Title: Proteome of the pancreatic splenic tip in 3-day-old wild-type piglets from normoglycemic sows [1-502 of 6027]

Pancreas was taken from the splenic tip of 3-day-old wild-type domestic piglets born to mothers with normal blood glucose. These animals are the reference group in a study of how maternal hyperglycemia affects the offspring pancreas. The whole tissue was pulverized and its proteins were extracted, so the exocrine acinar tissue, which makes up most of the gland, outweighs the small endocrine islets.

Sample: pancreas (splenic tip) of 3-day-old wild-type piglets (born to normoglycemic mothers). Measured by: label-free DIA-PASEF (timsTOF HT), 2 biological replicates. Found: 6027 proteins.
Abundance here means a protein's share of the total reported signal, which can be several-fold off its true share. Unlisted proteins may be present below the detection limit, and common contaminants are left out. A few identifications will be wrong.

rank,gene_name,protein_name,share (%)
1,CPA1,Carboxypeptidase A1,1.6
2,EEF1A1,Elongation factor 1-alpha,1.2
3,P4HB,Protein disulfide-isomerase,1.2
4,LOC110259958,Globin domain-containing protein,1.2
5,ACTG1,"Actin, cytoplasmic 2",1.1
6,CEL,Carboxylic ester hydrolase,1.1
7,HBB,"Hemoglobin, beta",1
8,HSPA5,78 kDa glucose-regulated protein,0.9
9,PTP,Lithostathine,0.9
10,PPIA,Peptidyl-prolyl cis-trans isomerase A,0.87
11,HSP90B1,Endoplasmin,0.87
12,H3-3A,Histone H3.3,0.83
13,H1-2,Histone H2B,0.77
14,PPIB,Peptidyl-prolyl cis-trans isomerase,0.75
15,GATM,"Glycine amidinotransferase, mitochondrial",0.67
16,SRM,Spermidine synthase,0.64
17,LOC100739735,Peptidase S1 domain-containing protein,0.6
18,P62802,Histone H4,0.59
19,TUBA4A,Tubulin alpha chain,0.58
20,LOC100520832,C-type lectin domain-containing protein,0.57
21,ORM1,Alpha-1-acid glycoprotein,0.55
22,PDIA4,Protein disulfide-isomerase A4,0.55
23,ERP29,Endoplasmic reticulum resident protein 29,0.5
24,TUBB3,Tubulin beta chain,0.46
25,TUBB,Tubulin beta chain,0.44
26,PNLIPRP1,Triacylglycerol lipase,0.43
27,ALB,Albumin,0.41
28,GCG,Pro-glucagon,0.4
29,CTRB2,chymotrypsin,0.38
30,PDIA3,Protein disulfide-isomerase,0.37
31,MIF,Macrophage migration inhibitory factor,0.36
32,H1-3,Histone H2B,0.34
33,A0A8W4FKJ9,Ig-like domain-containing protein,0.34
34,TRAP1,TNF receptor associated protein 1,0.33
35,A0A5G2QXT5,Ig-like domain-containing protein,0.32
36,ATP5F1A,"ATP synthase F(1) complex subunit alpha, mitochondrial",0.32
37,CLPS,Colipase,0.32
38,EEF2,Eukaryotic translation elongation factor 2,0.32
39,AHSG,Alpha-2-HS-glycoprotein,0.32
40,KRT18,Keratin 18,0.32
41,HSPA8,Heat shock cognate 71 kDa protein,0.31
42,RPLP2,Large ribosomal subunit protein P2,0.31
43,KRT8,"Keratin, type II cytoskeletal 8",0.3
44,APOA1,Apolipoprotein A-I,0.3
45,ARHGDIA,Rho GDP-dissociation inhibitor 1,0.3
46,BCAT1,Branched-chain-amino-acid aminotransferase,0.3
47,GAPDH,Glyceraldehyde-3-phosphate dehydrogenase,0.28
48,PRDX1,Peroxiredoxin-1,0.28
49,HSP90AA1,Heat shock protein HSP 90-alpha,0.28
50,PRDX5,Peroxiredoxin-5,0.28
51,TUBA1B,Tubulin alpha chain,0.28
52,RPSA,Small ribosomal subunit protein uS2,0.27
53,DDOST,Dolichyl-diphosphooligosaccharide--protein glycosyltransferase 48 kDa subunit,0.26
54,HADH,"Hydroxyacyl-coenzyme A dehydrogenase, mitochondrial",0.26
55,ATP5F1B,ATP synthase subunit beta,0.25
56,RPL11,Large ribosomal subunit protein uL5,0.25
57,RPS25,40S ribosomal protein S25,0.24
58,SLC25A5,ADP/ATP translocase,0.24
59,ENO1,phosphopyruvate hydratase,0.24
60,PDIA6,Protein disulfide-isomerase A6,0.24
61,PKM,Pyruvate kinase,0.24
62,MDH1,"Malate dehydrogenase, cytoplasmic",0.23
63,PCBP1,Poly(rC) binding protein 1,0.23
64,LOC100158003,Tubulin alpha chain,0.23
65,PHGDH,D-3-phosphoglycerate dehydrogenase,0.23
66,RPLP0,Large ribosomal subunit protein uL10,0.23
67,ERP27,Endoplasmic reticulum protein 27,0.23
68,RPL30,Large ribosomal subunit protein eL30,0.22
69,RPL23,Large ribosomal subunit protein uL14,0.22
70,PDIA2,protein disulfide-isomerase,0.22
71,RPS12,Small ribosomal subunit protein eS12,0.22
72,HNRNPA2B1,Heterogeneous nuclear ribonucleoproteins A2/B1,0.22
73,RPS27L,40S ribosomal protein S27,0.21
74,SEC61B,Protein transport protein Sec61 subunit beta,0.21
75,VCP,Transitional endoplasmic reticulum ATPase,0.21
76,TMED10,Transmembrane emp24 domain-containing protein 10,0.21
77,SPINK1,Serine protease inhibitor Kazal-type 1,0.2
78,MDH2,"Malate dehydrogenase, mitochondrial",0.2
79,LOC100302368,Trypsinogen isoform X1,0.2
80,FKBP11,peptidylprolyl isomerase,0.2
81,RPL23A,Large ribosomal subunit protein uL23,0.19
82,CALR,Calreticulin,0.19
83,RPL15,Ribosomal protein L15,0.19
84,MSN,Moesin,0.19
85,SORD,Sorbitol dehydrogenase,0.19
86,RACK1,Small ribosomal subunit protein RACK1,0.19
87,CRYZ,Quinone oxidoreductase,0.19
88,H2AC11,Histone H2A,0.19
89,P01846,Ig lambda chain C region,0.18
90,SURF4,Surfeit locus protein 4,0.18
91,NPM1,Nucleophosmin,0.18
92,RPS3,Small ribosomal subunit protein uS3,0.18
93,RPL3,Large ribosomal subunit protein uL3,0.18
94,RPS18,Small ribosomal subunit protein uS13,0.18
95,RPS2,Small ribosomal subunit protein uS5,0.18
96,RPL22,Large ribosomal subunit protein eL22,0.18
97,EIF4A1,Eukaryotic initiation factor 4A-I,0.18
98,PRDX4,thioredoxin-dependent peroxiredoxin,0.17
99,CFL1,Cofilin-1,0.17
100,ASNS,Asparagine synthetase [glutamine-hydrolyzing],0.17
101,NME2,Nucleoside diphosphate kinase B,0.17
102,LTC4S,Leukotriene C4 synthase,0.17
103,RPS19,Small ribosomal subunit protein eS19,0.17
104,RPL27A,Large ribosomal subunit protein uL15,0.17
105,CPB1,Carboxypeptidase B,0.17
106,AKR1A1,Aldo-keto reductase family 1 member A1,0.16
107,TXN,Thioredoxin,0.16
108,GDI2,Rab GDP dissociation inhibitor,0.16
109,PGK1,Phosphoglycerate kinase 1,0.16
110,PGAM1,Phosphoglycerate mutase,0.16
111,MYL6,Myosin light polypeptide 6,0.16
112,PRDX2,Peroxiredoxin-2,0.16
113,SERPINI2,Serpin family I member 2,0.15
114,FKBP2,peptidylprolyl isomerase,0.15
115,EEF1G,Elongation factor 1-gamma,0.15
116,VIM,Vimentin,0.15
117,HSPD1,"60 kDa heat shock protein, mitochondrial",0.15
118,RHOA,Transforming protein RhoA,0.15
119,VAT1,Synaptic vesicle membrane protein VAT-1 homolog,0.15
120,RPS3A,Small ribosomal subunit protein eS1,0.15
121,CHGA,Chromogranin-A,0.15
122,SLC25A3,Solute carrier family 25 member 3,0.15
123,YWHAZ,14-3-3 protein zeta/delta,0.15
124,TUBB4B,Tubulin beta chain,0.14
125,LRRC59,Leucine rich repeat containing 59,0.14
126,SDHB,"Succinate dehydrogenase [ubiquinone] iron-sulfur subunit, mitochondrial",0.14
127,TF,Serotransferrin,0.14
128,SND1,Staphylococcal nuclease domain-containing protein,0.14
129,PABPC1,Polyadenylate-binding protein,0.14
130,RPS21,Small ribosomal subunit protein eS21,0.14
131,HSPE1,"10 kDa heat shock protein, mitochondrial",0.14
132,UFM1,Ubiquitin-fold modifier 1,0.14
133,HSPB1,Heat shock protein beta-1,0.14
134,RIDA,2-iminobutanoate/2-iminopropanoate deaminase,0.13
135,RAB14,Ras-related protein Rab-14,0.13
136,RRBP1,Ribosome binding protein 1,0.13
137,ATP5MF,"ATP synthase F(0) complex subunit f, mitochondrial",0.13
138,RPS4X,40S ribosomal protein S4,0.13
139,AMY2,Pancreatic alpha-amylase,0.13
140,COL1A1,Collagen alpha-1(I) chain preproprotein,0.13
141,SERPINH1,Serpin H1,0.13
142,RPS20,Small ribosomal subunit protein uS10,0.12
143,HNRNPU,Heterogeneous nuclear ribonucleoprotein U,0.12
144,RPS14,Small ribosomal subunit protein uS11,0.12
145,A0A8W4FGT8,HNRNPH1,0.12
146,RAB15,"RAB15, member RAS onco family",0.12
147,TPM3,Tropomyosin 3,0.12
148,SRSF3,Serine and arginine rich splicing factor 3,0.12
149,A0A8W4FEL9,Ig-like domain-containing protein,0.12
150,TPT1,Translationally-controlled tumor protein,0.12
151,RPL12,Large ribosomal subunit protein uL11,0.12
152,RPS8,40S ribosomal protein S8,0.12
153,RPN1,Dolichyl-diphosphooligosaccharide--protein glycosyltransferase subunit 1,0.12
154,RPS5,Small ribosomal subunit protein uS7,0.12
155,EIF4A3,Eukaryotic initiation factor 4A-III,0.12
156,RPS10,Small ribosomal subunit protein eS10,0.12
157,ARF4,ADP-ribosylation factor 4,0.12
158,COX4I1,Cytochrome c oxidase subunit 4,0.12
159,IDH2,"Isocitrate dehydrogenase [NADP], mitochondrial",0.12
160,RPL5,Large ribosomal subunit protein uL18,0.11
161,A0A8W4FIK4,Ig-like domain-containing protein,0.11
162,ACTA1,"Actin, alpha skeletal muscle",0.11
163,HSP90AB1,Heat shock protein HSP 90-beta,0.11
164,RPS24,40S ribosomal protein S24,0.11
165,CLTC,Clathrin heavy chain,0.11
166,CLIC1,Chloride intracellular channel protein,0.11
167,COX6B1,Cytochrome c oxidase subunit,0.11
168,TAGLN2,Transgelin,0.11
169,SSR4,Translocon-associated protein subunit delta,0.11
170,FAU,Small ribosomal subunit protein eS30,0.11
171,PEBP1,Phosphatidylethanolamine-binding protein 1,0.11
172,RPS17,Small ribosomal subunit protein eS17,0.11
173,ALDOA,Fructose-bisphosphate aldolase,0.11
174,PCBP2,Poly(RC)-binding protein 2 isoform a,0.11
175,HNRNPM,Heteroous nuclear ribonucleoprotein M,0.11
176,RAN,GTP-binding nuclear protein Ran,0.11
177,NUCB2,EF-hand domain-containing protein,0.11
178,VIL1,Villin-1,0.11
179,RPL18,Large ribosomal subunit protein eL18,0.11
180,SRSF4,Serine and arginine rich splicing factor 4,0.11
181,MANF,Mesencephalic astrocyte derived neurotrophic factor,0.11
182,SERPINA3-2,Alpha-1-antichymotrypsin 2,0.11
183,DYNLL1,Dynein light chain,0.11
184,ATP5PB,ATP synthase subunit b,0.11
185,ACO2,"Aconitate hydratase, mitochondrial",0.11
186,MYH9,Myosin-9,0.11
187,LOC100622246,Carbonyl reductase (NADPH),0.11
188,COL1A2,Collagen type I alpha 2 chain,0.1
189,HYOU1,Hypoxia up-regulated protein 1,0.1
190,LOC110261434,Peptidase S1 domain-containing protein,0.1
191,RPS27A,Ubiquitin-ribosomal protein eS31 fusion protein,0.1
192,AFP,Alpha-fetoprotein,0.1
193,HNRNPH2,Heterogeneous nuclear ribonucleoprotein H2,0.1
194,VDAC2,Non-selective voltage-gated ion channel VDAC2,0.1
195,SAR1A,Small COPII coat GTPase SAR1A,0.1
196,RPL4,Large ribosomal subunit protein uL4,0.1
197,HADHB,"Trifunctional enzyme subunit beta, mitochondrial",0.1
198,ANXA5,Annexin,0.1
199,DDX39B,Spliceosome RNA helicase DDX39B,0.1
200,GSTO1,Glutathione S-transferase omega-1,0.099
201,RPL7,Large ribosomal subunit protein uL30,0.095
202,OSTC,Oligosaccharyltransferase complex subunit,0.095
203,YWHAE,14-3-3 protein epsilon,0.094
204,GOT2,"Aspartate aminotransferase, mitochondrial",0.094
205,EEF1D,Elongation factor 1-delta,0.093
206,HNRNPF,Heterogeneous nuclear ribonucleoprotein F,0.092
207,SPCS2,Signal peptidase complex subunit 2,0.092
208,GANAB,Neutral alpha-glucosidase AB,0.092
209,MT2A,Metallothionein-2A,0.091
210,PFN1,Profilin,0.091
211,PGRMC1,Membrane-associated progesterone receptor component 1,0.091
212,TKT,Transketolase,0.091
213,GSTP1,Glutathione S-transferase,0.091
214,HNRNPD,Heterogeneous nuclear ribonucleoprotein D0 isoform c,0.088
215,LMNA,Prelamin-A/C,0.087
216,CKAP4,Cytoskeleton associated protein 4,0.087
217,SELENBP1,Methanethiol oxidase,0.086
218,HNRNPC,Heterogeneous nuclear ribonucleoproteins C1/C2 isoform X2,0.084
219,NME1,Nucleoside diphosphate kinase,0.084
220,RPS16,Small ribosomal subunit protein uS9,0.083
221,TST,Sulfurtransferase,0.082
222,ST13,ST13 Hsp70 interacting protein,0.082
223,HDLBP,High density lipoprotein binding protein,0.082
224,RPL10,Large ribosomal subunit protein uL16,0.082
225,CNPY2,Canopy FGF signaling regulator 2,0.082
226,TPI1,Triosephosphate isomerase,0.082
227,QDPR,Dihydropteridine reductase,0.081
228,ARF1,ADP-ribosylation factor 1,0.08
229,LOC100626015,Nodal modulator 1,0.08
230,RPL6,Large ribosomal subunit protein eL6,0.079
231,PARK7,protein deglycase,0.079
232,HNRNPK,Heterogeneous nuclear ribonucleoprotein K,0.079
233,LOC100739508,glutathione transferase,0.079
234,ALDOB,Fructose-bisphosphate aldolase,0.078
235,SST,Somatostatin,0.078
236,MT-CO2,Cytochrome c oxidase subunit 2,0.078
237,RPL21,Large ribosomal subunit protein eL21,0.078
238,RPS7,40S ribosomal protein S7,0.077
239,TMED9,Transmembrane emp24 domain-containing protein 9,0.077
240,MT-ATP8,ATP synthase F(0) complex subunit 8,0.076
241,CRELD2,protein disulfide-isomerase,0.076
242,SNRPD3,Small nuclear ribonucleoprotein Sm D3,0.076
243,SUMO2,Small ubiquitin-related modifier 2,0.076
244,PRKCSH,Glucosidase 2 subunit beta,0.076
245,HADHA,"Trifunctional enzyme subunit alpha, mitochondrial",0.075
246,RPL13,60S ribosomal protein L13,0.075
247,YWHAQ,14-3-3 protein theta,0.074
248,UBE2V1,Ubiquitin-conjugating enzyme E2 variant 1,0.073
249,NONO,Non-POU domain containing octamer binding,0.072
250,SUCLG1,"Succinate--CoA ligase [ADP/GDP-forming] subunit alpha, mitochondrial",0.072
251,KPNB1,Importin subunit beta-1,0.072
252,RPL10A,Ribosomal protein,0.072
253,ACTN4,Alpha-actinin-4,0.071
254,CANX,Calnexin,0.071
255,HSP70.2,Heat shock protein 70.2,0.071
256,YWHAG,14-3-3 protein gamma,0.071
257,GNAI2,Guanine nucleotide-binding protein G(i) subunit alpha-2,0.071
258,ATP5PO,"ATP synthase peripheral stalk subunit OSCP, mitochondrial",0.071
259,TES,Testin,0.07
260,ATP1A1,Sodium/potassium-transporting ATPase subunit alpha,0.07
261,HSPA9,"Stress-70 protein, mitochondrial",0.07
262,RPS9,Small ribosomal subunit protein uS4,0.07
263,PA2G4,Peptidase M24 domain-containing protein,0.07
264,ETFA,Electron transfer flavoprotein subunit alpha,0.069
265,SRPRB,Signal recognition particle receptor subunit beta,0.069
266,VDAC1,Non-selective voltage-gated ion channel VDAC1,0.068
267,CAPZA1,F-actin-capping protein subunit alpha-1,0.068
268,ARCN1,Coatomer subunit delta,0.068
269,AHCY,Adenosylhomocysteinase,0.068
270,SLC25A6,ADP/ATP translocase,0.068
271,COPA,Coatomer subunit alpha,0.068
272,EIF4A2,Eukaryotic initiation factor 4A-II,0.067
273,HSD17B10,Hydroxysteroid 17-beta dehydrogenase 10,0.067
274,ARF2,ADP-ribosylation factor,0.067
275,COPG1,Coatomer subunit gamma,0.066
276,EEF1B,Elongation factor 1-beta,0.066
277,LMAN1,"Lectin, mannose binding 1",0.066
278,DNAJB11,DnaJ homolog subfamily B member 11,0.066
279,VKORC1,vitamin-K-epoxide reductase (warfarin-sensitive),0.066
280,SFPQ,Splicing factor proline and glutamine rich,0.065
281,DBNL,Drebrin like,0.065
282,PPA1,Inorganic pyrophosphatase,0.065
283,LMNB1,Lamin B1,0.065
284,DNAJC3,DnaJ homolog subfamily C member 3,0.065
285,HINT1,Adenosine 5'-monophosphoramidase HINT1,0.065
286,PRDX3,"Thioredoxin-dependent peroxide reductase, mitochondrial",0.064
287,RPS11,Small ribosomal subunit protein uS17,0.064
288,SEC61A1,Protein transport protein Sec61 subunit alpha isoform 1,0.064
289,PLA2G1B,"Phospholipase A2, major isoenzyme",0.064
290,SACM1L,Phosphatidylinositol-3-phosphatase SAC1,0.064
291,A0A8W4FF43,Ig-like domain-containing protein,0.063
292,CTSD,Cathepsin D,0.063
293,CCT3,T-complex protein 1 subunit gamma,0.063
294,GAK,Cyclin G associated kinase,0.063
295,SERBP1,Plasminogen activator inhibitor 1 RNA-binding protein isoform 1,0.062
296,RPL7A,60S ribosomal protein L7a,0.062
297,RPS6,40S ribosomal protein S6,0.061
298,ATP5F1C,ATP synthase subunit gamma,0.061
299,FKBP4,peptidylprolyl isomerase,0.061
300,ALDH9A1,4-trimethylaminobutyraldehyde dehydrogenase,0.061
301,UBA1,Ubiquitin-like modifier-activating enzyme 1,0.061
302,NANS,N-acetylneuraminate synthase,0.061
303,SEC23B,Protein transport protein SEC23,0.06
304,ATP1B1,Sodium/potassium-transporting ATPase subunit beta-1,0.06
305,ATP5PD,"ATP synthase subunit d, mitochondrial",0.06
306,ALDH18A1,Delta-1-pyrroline-5-carboxylate synthase,0.059
307,TRA2B,Transformer 2 beta homolog,0.059
308,IARS1,isoleucine--tRNA ligase,0.059
309,RPL36,60S ribosomal protein L36,0.059
310,ERP44,Endoplasmic reticulum protein 44,0.058
311,MARCKSL1,MARCKS-related protein,0.057
312,RPL9,Large ribosomal subunit protein uL6,0.057
313,EIF2S1,Eukaryotic translation initiation factor 2 subunit 1,0.056
314,COX6C,Cytochrome c oxidase subunit 6C,0.056
315,SARS1,serine--tRNA ligase,0.056
316,RPS28,Small ribosomal subunit protein eS28,0.056
317,SRSF1,Serine/arginine-rich splicing factor 1,0.056
318,ATP5ME,"ATP synthase F(0) complex subunit e, mitochondrial",0.056
319,MGST2,Microsomal glutathione S-transferase 2,0.056
320,RPS15A,Small ribosomal subunit protein uS8,0.056
321,ECHS1,"Enoyl-CoA hydratase, mitochondrial",0.055
322,RPL14,Large ribosomal subunit protein eL14,0.055
323,PYCR1,Pyrroline-5-carboxylate reductase,0.055
324,EPRS1,Glutamyl-prolyl-tRNA synthetase 1,0.055
325,RBMX,RNA binding motif protein X-linked,0.055
326,RAB11B,"RAB11B, member RAS oncogene family",0.055
327,UGDH,UDP-glucose 6-dehydrogenase,0.055
328,TMED7,Transmembrane emp24 domain-containing protein 7,0.055
329,BSG,Basigin,0.054
330,LOC396685,Serpin domain-containing protein,0.054
331,AKR1C8,Aldo-keto reductase,0.054
332,IMMT,MICOS complex subunit MIC60,0.054
333,RAB1A,Ras-related protein Rab-1A,0.054
334,PABPC4,Polyadenylate-binding protein,0.054
335,PTBP1,Polypyrimidine tract-binding protein 1,0.054
336,APOA4,Apolipoprotein A-IV,0.054
337,ISYNA1,Inositol-3-phosphate synthase 1,0.053
338,LDHB,L-lactate dehydrogenase B chain,0.053
339,ETFB,Electron transfer flavoprotein subunit beta,0.053
340,ATP6V0A1,V-type proton ATPase subunit a,0.053
341,PGLS,6-phosphogluconolactonase,0.053
342,VARS1,Valine--tRNA ligase,0.053
343,HNRNPR,Heteroous nuclear ribonucleoprotein R,0.053
344,ILF3,Interleukin enhancer binding factor 3,0.053
345,SNRPD2,Small nuclear ribonucleoprotein Sm D2,0.053
346,NCL,Nucleolin,0.053
347,RPL26L1,60S ribosomal protein L26-like 1 isoform X1,0.052
348,PRDX6,Peroxiredoxin-6,0.052
349,SYCN,Syncollin,0.052
350,COPB1,Coatomer subunit beta,0.052
351,PAFAH1B2,Platelet-activating factor acetylhydrolase IB subunit alpha2,0.052
352,CCT8,T-complex protein 1 subunit theta,0.052
353,PSMA6,Proteasome subunit alpha type,0.052
354,HNRNPL,Heterogeneous nuclear ribonucleoprotein L,0.051
355,TPD52,Tumor protein D52,0.051
356,TMED3,Transmembrane p24 trafficking protein 3,0.051
357,ATP2A2,Sarcoplasmic/endoplasmic reticulum calcium ATPase 2,0.051
358,ALDH2,"Aldehyde dehydrogenase, mitochondrial",0.051
359,LMAN2,"Lectin, mannose binding 2",0.051
360,RAC1,Ras-related C3 botulinum toxin substrate 1,0.051
361,MYDGF,Myeloid derived growth factor,0.05
362,TXNDC12,Thioredoxin domain-containing protein 12,0.05
363,GAMT,Guanidinoacetate N-methyltransferase,0.05
364,RPL19,Ribosomal protein L19,0.05
365,PSMB6,Proteasome subunit beta,0.05
366,RPS23,Small ribosomal subunit protein uS12,0.05
367,RPL29,Large ribosomal subunit protein eL29,0.05
368,GPI,Glucose-6-phosphate isomerase,0.05
369,SEC61G,Protein transport protein Sec61 subunit gamma,0.049
370,RARS1,"Arginine--tRNA ligase, cytoplasmic",0.049
371,PHB1,Prohibitin,0.049
372,RPL31,Large ribosomal subunit protein eL31,0.049
373,SYNCRIP,Synaptotagmin binding cytoplasmic RNA interacting protein,0.049
374,NARS1,"Asparagine--tRNA ligase, cytoplasmic",0.049
375,OGN,Mimecan,0.049
376,UBE2D2,Ubiquitin-conjugating enzyme E2 D2,0.049
377,TUFM,Elongation factor Tu,0.049
378,RAB7A,Ras-related protein Rab-7a,0.049
379,ELAVL1,ELAV-like protein,0.049
380,LDHA,L-lactate dehydrogenase A chain,0.048
381,RPL8,Large ribosomal subunit protein uL2,0.048
382,YWHAH,Tyrosine 3-monooxygenase/tryptophan 5-monooxygenase activation protein eta,0.048
383,RAB3D,Ras-related protein Rab-3,0.048
384,STIP1,Stress-induced-phosphoprotein 1,0.048
385,HNRNPA1,Heterogeneous nuclear ribonucleoprotein A1,0.048
386,CMPK1,UMP-CMP kinase,0.048
387,MTA2,Metastasis associated 1 family member 2,0.047
388,HNRNPAB,Heteroous nuclear ribonucleoprotein A/B,0.047
389,SEC31A,Protein transport protein Sec31A,0.047
390,GPD1L,Glycerol-3-phosphate dehydrogenase,0.047
391,CTRL,Chymotrypsin like,0.047
392,ACLY,ATP-citrate synthase,0.046
393,ABHD14B,Putative protein-lysine deacylase ABHD14B,0.046
394,ASL,Argininosuccinate lyase,0.046
395,HSD17B12,Very-long-chain 3-oxoacyl-CoA reductase,0.046
396,STT3A,Dolichyl-diphosphooligosaccharide--protein glycosyltransferase subunit STT3A,0.046
397,SH3BGRL3,SH3 domain-binding glutamic acid-rich-like protein,0.046
398,SERPINA1,Serpin family A member 1,0.046
399,ANXA2,Annexin,0.046
400,TTR,Transthyretin,0.045
401,NUTF2,Nuclear transport factor 2,0.045
402,GFPT1,glutamine--fructose-6-phosphate transaminase (isomerizing),0.045
403,UCHL3,Ubiquitin carboxyl-terminal hydrolase,0.045
404,COPB2,Coatomer subunit beta',0.045
405,CA2,Carbonic anhydrase,0.045
406,ATOX1,Copper transport protein ATOX1,0.045
407,SNRPE,Small nuclear ribonucleoprotein E,0.044
408,ATP5PF,"ATP synthase peripheral stalk subunit F6, mitochondrial",0.044
409,RPS29,Small ribosomal subunit protein uS14,0.044
410,CAP1,Adenylyl cyclase-associated protein,0.044
411,FGA,Fibrinogen alpha chain,0.044
412,CCT6A,T-complex protein 1 subunit zeta,0.044
413,HPRT1,Hypoxanthine-guanine phosphoribosyltransferase,0.044
414,PDLIM1,PDZ and LIM domain 1,0.044
415,DDX17,RNA helicase,0.044
416,ATP5MG,ATP synthase subunit,0.044
417,WARS1,"Tryptophan--tRNA ligase, cytoplasmic",0.044
418,RPL37A,Ribosomal protein L37a,0.044
419,SEC22B,"SEC22 homolog B, vesicle trafficking protein",0.044
420,LOC100519675,Large ribosomal subunit protein eL33,0.044
421,SRSF7,Serine and arginine rich splicing factor 7,0.044
422,VAPB,Vesicle-associated membrane protein-associated protein B,0.043
423,SEPTIN2,Septin-2,0.043
424,IDH1,Isocitrate dehydrogenase,0.043
425,ANPEP,Aminopeptidase,0.043
426,HMGB1,High mobility group protein B1,0.043
427,CS,"Citrate synthase, mitochondrial",0.043
428,SOD2,Superoxide dismutase,0.043
429,KHSRP,KH-type splicing regulatory protein,0.043
430,ALDH6A1,methylmalonate-semialdehyde dehydrogenase (CoA acylating),0.043
431,EIF4H,Eukaryotic translation initiation factor 4H,0.043
432,CAT,Catalase,0.043
433,CYB5A,Cytochrome b5,0.042
434,USP14,Ubiquitin carboxyl-terminal hydrolase,0.042
435,AKR7A2,Aldo-keto reductase family 7 member A2,0.042
436,GLO1,Lactoylglutathione lyase,0.042
437,CDC42,Cell division control protein 42 homolog,0.042
438,EIF5A,Eukaryotic translation initiation factor 5A-1,0.042
439,CLTA,Clathrin light chain,0.042
440,FBL,Fibrillarin,0.041
441,WDR1,WD repeat domain 1,0.041
442,KRT19,"Keratin, type I cytoskeletal 19",0.041
443,EIF3K,Eukaryotic translation initiation factor 3 subunit K,0.041
444,LAP3,Cytosol aminopeptidase,0.041
445,DHX9,RNA helicase,0.041
446,VCL,Vinculin,0.041
447,LOC100522130,Fumarylacetoacetase-like C-terminal domain-containing protein,0.041
448,COX5A,"Cytochrome c oxidase subunit 5A, mitochondrial",0.041
449,MAOB,Amine oxidase,0.041
450,UBA5,Ubiquitin-like modifier-activating enzyme 5,0.041
451,EIF4G1,Eukaryotic translation initiation factor 4 gamma 1,0.041
452,DAD1,Dolichyl-diphosphooligosaccharide--protein glycosyltransferase subunit DAD1,0.041
453,AK2,"Adenylate kinase 2, mitochondrial",0.041
454,KYAT3,Kynurenine--oxoglutarate transaminase 3,0.04
455,PARP1,Poly [ADP-ribose] polymerase,0.04
456,SUCLG2,"Succinate--CoA ligase [GDP-forming] subunit beta, mitochondrial",0.04
457,HMGB2,High mobility group protein B2,0.04
458,LUM,Lumican,0.04
459,PDHB,Pyruvate dehydrogenase E1 component subunit beta,0.04
460,STMN1,Stathmin,0.04
461,SRPRA,SRP receptor subunit alpha,0.04
462,HNRNPA3,RRM domain-containing protein,0.04
463,SEC24D,"SEC24 homolog D, COPII coat complex component",0.04
464,RPS13,Small ribosomal subunit protein uS15,0.04
465,DECR1,"2,4-dienoyl-CoA reductase [(3E)-enoyl-CoA-producing]",0.04
466,TXNDC5,Thioredoxin domain containing 5,0.04
467,PAFAH1B3,Platelet-activating factor acetylhydrolase IB subunit alpha1,0.04
468,SOD1,Superoxide dismutase [Cu-Zn],0.04
469,ACTR2,Actin-related protein 2,0.039
470,LOC110255331,Uncharacterized protein,0.039
471,ACAD8,Acyl-CoA dehydrogenase family member 8,0.039
472,NUCKS1,Nuclear casein kinase and cyclin dependent kinase substrate 1,0.039
473,UQCRH,Cytochrome b-c1 complex subunit 6,0.039
474,ANXA4,Annexin A4,0.039
475,RPN2,Dolichyl-diphosphooligosaccharide--protein glycosyltransferase subunit 2,0.039
476,LTA4H,Leukotriene A(4) hydrolase,0.039
477,COL6A1,Collagen type VI alpha 1 chain,0.039
478,PRPS1,Ribose-phosphate pyrophosphokinase 1,0.039
479,MACROH2A1,MacroH2A.1 histone,0.039
480,ESD,S-formylglutathione hydrolase,0.039
481,PTMA,Prothymosin alpha,0.039
482,CTSB,Cathepsin B,0.038
483,ACTN1,Alpha-actinin-1,0.038
484,USO1,USO1 vesicle transport factor,0.038
485,HP,Haptoglobin,0.038
486,NDUFA5,NADH dehydrogenase [ubiquinone] 1 alpha subcomplex subunit 5,0.037
487,SRSF6,Serine and arginine rich splicing factor 6,0.037
488,NIT2,Omega-amidase NIT2,0.037
489,GARS1,glycine--tRNA ligase,0.037
490,TALDO1,Transaldolase,0.037
491,FBP1,"Fructose-1,6-bisphosphatase 1",0.037
492,EIF3A,Eukaryotic translation initiation factor 3 subunit A,0.037
493,SSR3,Translocon-associated protein subunit gamma,0.037
494,CYB5B,Cytochrome b5 type B,0.037
495,SHMT2,Serine hydroxymethyltransferase,0.037
496,PSMA5,Proteasome subunit alpha type,0.037
497,RPL32,Large ribosomal subunit protein eL32,0.037
498,MTHFD1,"C-1-tetrahydrofolate synthase, cytoplasmic",0.037
499,TXNDC17,Thioredoxin domain-containing protein 17,0.037
500,A0A8W4FHQ3,Ig-like domain-containing protein,0.036
501,LOC106510200,Glutathione S-transferase,0.036
502,COL14A1,Collagen alpha-1(XIV) chain,0.036

Digestive enzymes and other secretory proteins made by acinar cells rank near the top, including carboxypeptidase A1, carboxyl ester lipase, lithostathine, chymotrypsin, pancreatic lipase-related protein 1 and colipase. So do the endoplasmic reticulum folding proteins that such secretory cells need, such as protein disulfide-isomerases, GRP78 and endoplasmin. Proglucagon from islet alpha cells is also among the abundant proteins, while hemoglobin, albumin, alpha-1-acid glycoprotein and fetuin-A come from blood within the tissue.